**Hepatoma-derived growth factor-related protein 2 (I79_008171) in Cricetulus griseus**

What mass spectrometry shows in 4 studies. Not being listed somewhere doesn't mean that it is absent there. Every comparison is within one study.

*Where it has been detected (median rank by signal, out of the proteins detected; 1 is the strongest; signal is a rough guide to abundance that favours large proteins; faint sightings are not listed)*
CHO-K1 cells: #1600 of 4400 (3 studies, 1600 to 1900)
CHO-K1GS cells: #2200 of 4700 (1 study)

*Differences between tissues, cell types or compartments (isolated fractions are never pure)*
small extracellular vesicles vs soluble host cell protein, late death phase — Cricetulus griseus CHO-K1 cells — quantified only in HCP late death (n=2)